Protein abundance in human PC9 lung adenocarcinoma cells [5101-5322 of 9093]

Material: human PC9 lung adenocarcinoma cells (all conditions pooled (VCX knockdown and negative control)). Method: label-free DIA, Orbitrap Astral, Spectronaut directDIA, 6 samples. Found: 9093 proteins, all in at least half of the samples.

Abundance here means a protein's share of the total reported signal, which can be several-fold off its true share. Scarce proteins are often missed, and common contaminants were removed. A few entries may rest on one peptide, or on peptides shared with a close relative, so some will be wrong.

| id | amount (ppm) | detected in |
| --- | --- | --- |
| 374088154 | 22 | 6/6 |
| 7019371 | 22 | 6/6 |
| 5453593 | 22 | 6/6 |
| 7662086 | 22 | 6/6 |
| 156938331 | 22 | 6/6 |
| 5729999 | 22 | 6/6 |
| 23510283 | 22 | 6/6 |
| 68077166 | 22 | 6/6 |
| 109150419 | 22 | 6/6 |
| 6912352 | 22 | 6/6 |
| 296531465 | 22 | 6/6 |
| 5729790 | 22 | 6/6 |
| 7662482 | 22 | 6/6 |
| 5802984 | 21 | 6/6 |
| 155722987 | 21 | 6/6 |
| 223468687 | 21 | 6/6 |
| 118572599 | 21 | 6/6 |
| 38348322 | 21 | 6/6 |
| 211057411 | 21 | 6/6 |
| 190341107 | 21 | 6/6 |
| 89242141 | 21 | 6/6 |
| 223941929 | 21 | 6/6 |
| 197333706 | 21 | 6/6 |
| 54607106 | 21 | 6/6 |
| 150456424 | 21 | 6/6 |
| 301897118 | 21 | 6/6 |
| 7019327 | 21 | 6/6 |
| 332635045 | 21 | 6/6 |
| 216548145 | 21 | 6/6 |
| 12232385 | 21 | 6/6 |
| 224465194 | 21 | 6/6 |
| 15100151 | 21 | 6/6 |
| 6912568 | 21 | 6/6 |
| 4504647 | 21 | 6/6 |
| 190358541 | 21 | 6/6 |
| 13699811 | 21 | 6/6 |
| 209447090 | 21 | 6/6 |
| 38455394 | 21 | 6/6 |
| 197304775 | 21 | 6/6 |
| 347659004 | 21 | 6/6 |
| 4505695 | 21 | 6/6 |
| 110618244 | 21 | 6/6 |
| 4757702 | 21 | 6/6 |
| 4505913 | 21 | 6/6 |
| 117606353 | 21 | 6/6 |
| 56790935 | 21 | 6/6 |
| 284172420 | 21 | 6/6 |
| 14150066 | 21 | 6/6 |
| 22749525 | 21 | 6/6 |
| 115648063 | 21 | 6/6 |
| 203098013 | 21 | 6/6 |
| 197927448 | 21 | 6/6 |
| 20986512 | 21 | 6/6 |
| 67782311 | 21 | 6/6 |
| 347300410 | 21 | 6/6 |
| 24497612 | 21 | 6/6 |
| 299758476 | 21 | 6/6 |
| 223633884 | 21 | 6/6 |
| 17978466 | 21 | 6/6 |
| 166064038 | 21 | 6/6 |
| 114431236 | 21 | 6/6 |
| 395393997 | 21 | 6/6 |
| 55742695 | 21 | 6/6 |
| 32528301 | 21 | 6/6 |
| 162951877 | 21 | 6/6 |
| 11036640 | 21 | 6/6 |
| 5803056 | 21 | 6/6 |
| 7656936 | 21 | 6/6 |
| 71051598 | 21 | 6/6 |
| 7705823 | 21 | 6/6 |
| 7706637 | 21 | 6/6 |
| 306922358 | 21 | 6/6 |
| 118344454 | 21 | 6/6 |
| 54607072 | 21 | 6/6 |
| 4758968 | 21 | 6/6 |
| 38683849 | 21 | 6/6 |
| 48255949 | 21 | 6/6 |
| 32490559 | 21 | 6/6 |
| 335334951 | 21 | 6/6 |
| 4503355 | 21 | 6/6 |
| 385251399 | 21 | 6/6 |
| 285394828 | 21 | 6/6 |
| 40288197 | 21 | 6/6 |
| 109698599 | 21 | 6/6 |
| 21362018 | 21 | 6/6 |
| 28557798 | 21 | 6/6 |
| 122114651 | 21 | 6/6 |
| 186910286 | 21 | 6/6 |
| 18034775 | 21 | 6/6 |
| 71043966 | 21 | 6/6 |
| 224994160 | 21 | 6/6 |
| 241896875 | 21 | 6/6 |
| 156104883 | 21 | 6/6 |
| 63054819 | 21 | 6/6 |
| 29789060 | 21 | 6/6 |
| 63003930 | 21 | 6/6 |
| 41393577 | 21 | 6/6 |
| 73611906 | 21 | 6/6 |
| 29171730 | 21 | 6/6 |
| 154240673 | 21 | 6/6 |
| 71274140 | 21 | 6/6 |
| 21361831 | 21 | 6/6 |
| 32698936 | 21 | 6/6 |
| 31083243 | 21 | 6/6 |
| 37620206 | 21 | 6/6 |
| 40254992 | 21 | 6/6 |
| 300797132 | 21 | 6/6 |
| 14591919 | 21 | 6/6 |
| 297206738 | 21 | 6/6 |
| 19424132 | 21 | 6/6 |
| 313151181 | 21 | 6/6 |
| 102468717 | 21 | 6/6 |
| 13129114 | 21 | 6/6 |
| 21361161 | 21 | 6/6 |
| 7706741 | 21 | 6/6 |
| 153791372 | 21 | 6/6 |
| 14150141 | 21 | 6/6 |
| 224177467 | 21 | 6/6 |
| 4505819 | 21 | 6/6 |
| 4506067 | 21 | 6/6 |
| 56786144 | 21 | 6/6 |
| 219521872 | 21 | 6/6 |
| 6912674 | 21 | 6/6 |
| 23510421 | 21 | 6/6 |
| 41406097 | 21 | 6/6 |
| 21361521 | 21 | 6/6 |
| 5453946 | 21 | 6/6 |
| 94421469 | 21 | 6/6 |
| 283837866 | 21 | 6/6 |
| 154350204 | 21 | 6/6 |
| 62865614 | 20 | 6/6 |
| 21687224 | 20 | 6/6 |
| 4758714 | 20 | 6/6 |
| 115430108 | 20 | 6/6 |
| 55769552 | 20 | 6/6 |
| 22129776 | 20 | 6/6 |
| 31657117 | 20 | 6/6 |
| 166295173 | 20 | 6/6 |
| 6912382 | 20 | 6/6 |
| 31542747 | 20 | 6/6 |
| 222831587 | 20 | 6/6 |
| 156142178 | 20 | 6/6 |
| 13375926 | 20 | 6/6 |
| 262527223 | 20 | 6/6 |
| 310832407 | 20 | 6/6 |
| 21361991 | 20 | 6/6 |
| 40786402 | 20 | 6/6 |
| 227498137 | 20 | 6/6 |
| 16117783 | 20 | 6/6 |
| 38569471 | 20 | 6/6 |
| 87116683 | 20 | 6/6 |
| 21281679 | 20 | 6/6 |
| 29648305 | 20 | 6/6 |
| 221139764 | 20 | 6/6 |
| 410173129 | 20 | 6/6 |
| 116805348 | 20 | 6/6 |
| 14249428 | 20 | 6/6 |
| 21361827 | 20 | 6/6 |
| 7706025 | 20 | 6/6 |
| 50541954 | 20 | 6/6 |
| 189027141 | 20 | 6/6 |
| 258547140 | 20 | 6/6 |
| 9910278 | 20 | 6/6 |
| 19923646 | 20 | 6/6 |
| 87116681 | 20 | 6/6 |
| 134152725 | 20 | 6/6 |
| 324021743 | 20 | 6/6 |
| 4827048 | 20 | 6/6 |
| 7661788 | 20 | 6/6 |
| 47777330 | 20 | 6/6 |
| 4557757 | 20 | 6/6 |
| 21314632 | 20 | 6/6 |
| 24308179 | 20 | 6/6 |
| 283945610 | 20 | 6/6 |
| 68508961 | 20 | 6/6 |
| 21614531 | 20 | 6/6 |
| 50234893 | 20 | 6/6 |
| 4502379 | 20 | 6/6 |
| 42476076 | 20 | 6/6 |
| 116235474 | 20 | 6/6 |
| 289547682 | 20 | 6/6 |
| 32699045 | 20 | 6/6 |
| 153792633 | 20 | 6/6 |
| 50659093 | 20 | 6/6 |
| 22027612 | 20 | 6/6 |
| 4505671 | 20 | 6/6 |
| 41281583 | 20 | 6/6 |
| 91807117 | 20 | 6/6 |
| 5729732 | 20 | 6/6 |
| 52851391 | 20 | 6/6 |
| 28872863 | 20 | 6/6 |
| 73858566 | 20 | 6/6 |
| 5453567 | 20 | 6/6 |
| 39995064 | 20 | 6/6 |
| 34303926 | 20 | 6/6 |
| 50233812 | 20 | 6/6 |
| 29294637 | 20 | 6/6 |
| 14249338 | 20 | 6/6 |
| 388476122 | 20 | 6/6 |
| 110224449 | 20 | 6/6 |
| 4757764 | 20 | 6/6 |
| 23503317 | 20 | 4/6 |
| 333440449 | 20 | 6/6 |
| 237649104 | 20 | 6/6 |
| 86788132 | 20 | 6/6 |
| 18087821 | 20 | 6/6 |
| 4758922 | 20 | 6/6 |
| 21396500 | 20 | 6/6 |
| 82775371 | 20 | 6/6 |
| 215490096 | 20 | 6/6 |
| 30520350 | 20 | 6/6 |
| 18139549 | 20 | 6/6 |
| 14717407 | 20 | 6/6 |
| 187607445 | 20 | 6/6 |
| 296841136 | 20 | 6/6 |
| 13899344 | 20 | 6/6 |
| 4758258 | 20 | 6/6 |
| 51988900 | 20 | 6/6 |
| 37577148 | 20 | 6/6 |
| 8923458 | 20 | 6/6 |
| 5174457 | 20 | 6/6 |
| 7662292 | 20 | 6/6 |